Proteins captured from live human Jurkat cells by sulfur(VI) fluoride kinase probe 5d

Probe 5d is an analogue of the pan-kinase probe XO44 bearing a different, relatively reactive sulfur(VI) fluoride electrophile that can modify lysine, tyrosine, histidine or serine. Jurkat T cells were treated with the probe or DMSO, and labelled proteins were clicked to biotin-azide and isolated on NeutrAvidin.

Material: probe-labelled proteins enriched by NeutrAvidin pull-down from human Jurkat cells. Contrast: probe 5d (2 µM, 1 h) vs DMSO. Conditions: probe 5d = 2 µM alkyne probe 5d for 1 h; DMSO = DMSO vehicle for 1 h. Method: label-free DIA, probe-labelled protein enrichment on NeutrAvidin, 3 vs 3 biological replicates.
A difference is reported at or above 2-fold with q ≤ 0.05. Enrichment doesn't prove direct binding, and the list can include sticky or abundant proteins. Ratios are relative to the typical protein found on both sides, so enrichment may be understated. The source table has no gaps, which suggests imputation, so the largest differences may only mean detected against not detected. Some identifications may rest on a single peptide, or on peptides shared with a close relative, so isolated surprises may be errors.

Of 4737 proteins compared, 19 were enriched.

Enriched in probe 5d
gene	protein_name	fold_change	same_direction_in
TK2	Thymidine kinase 2, mitochondrial	20-fold	3/3
MRPL46	Large ribosomal subunit protein mL46	16-fold	3/3
STK11	Serine/threonine-protein kinase STK11	13-fold	3/3
ABHD6	Monoacylglycerol lipase ABHD6	12-fold	3/3
ACBD6	Acyl-CoA-binding domain-containing protein 6	11-fold	3/3
ATE1	Arginyl-tRNA--protein transferase 1	7.4-fold	3/3
FABP5	Fatty acid-binding protein 5	7-fold	3/3
PARP16	Protein mono-ADP-ribosyltransferase PARP16	6.8-fold	3/3
PTGR2	Prostaglandin reductase 2	6.5-fold	3/3
PANK4	4'-phosphopantetheine phosphatase	6-fold	3/3
CDK2	Cyclin-dependent kinase 2	4.6-fold	3/3
CDK1	Cyclin-dependent kinase 1	4.6-fold	3/3
CDK5	Cyclin-dependent kinase 5	4.6-fold	3/3
ABCC1	Multidrug resistance-associated protein 1	4.6-fold	3/3
ABHD10	Palmitoyl-protein thioesterase ABHD10, mitochondrial	4.4-fold	3/3
FUBP1	Far upstream element-binding protein 1	4.3-fold	3/3
TAF15	TATA-binding protein-associated factor 2N	3.9-fold	3/3
ME2	NAD-dependent malic enzyme, mitochondrial	2.6-fold	3/3
KHSRP	Far upstream element-binding protein 2	2.6-fold	3/3

The strongest hits are a mix of kinases and non-kinases: TK2, the mitochondrial ribosomal protein MRPL46 and STK11. Several lipid-handling enzymes and binding proteins also appear (ABHD6, ACBD6, FABP5, ABHD10). CDK1, CDK2 and CDK5 are enriched more modestly.